# GPT2 – alanine transaminase in Sus scrofa

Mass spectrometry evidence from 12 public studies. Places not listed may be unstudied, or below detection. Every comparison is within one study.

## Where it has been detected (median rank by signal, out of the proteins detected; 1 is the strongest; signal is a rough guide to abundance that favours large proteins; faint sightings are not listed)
kidney | no. 240 of 3300 (1 study)
granulosa cells | no. 470 of 3700 (2 studies, 130 to 810)
pancreas | no. 1300 of 6000 (1 study)
anterior pituitary cells | no. 1900 of 6400 (1 study)
jejunum | no. 1600 of 3500 (1 study)
endometrium | no. 2100 of 5100 (1 study)
liver | no. 2200 of 3700 (2 studies, 1100 to 3200)
caudate nucleus | no. 2800 of 5100 (1 study)
cerebral cortex | no. 3000 of 4600 (1 study)
pancreatic ductal organoids | no. 4900 of 8300 (1 study)

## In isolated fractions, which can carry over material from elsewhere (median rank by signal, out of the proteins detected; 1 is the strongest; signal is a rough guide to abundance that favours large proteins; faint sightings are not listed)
kidney, cytosol | no. 300 of 1600 (1 study)